== PKD1L1 (Polycystin-1-like protein 1) in Homo sapiens ==

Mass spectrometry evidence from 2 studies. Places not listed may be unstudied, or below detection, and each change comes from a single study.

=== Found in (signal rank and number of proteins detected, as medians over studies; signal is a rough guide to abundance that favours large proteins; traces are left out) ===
prostate	rank 680 of 2500 (1 study)
temporal lobe	rank 1200 of 3800 (1 study)

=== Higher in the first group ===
day 17 of differentiation vs day 0 [human induced pluripotent stem cells differentiated into keratinocytes in culture]: quantified only in Day 17 (n=5)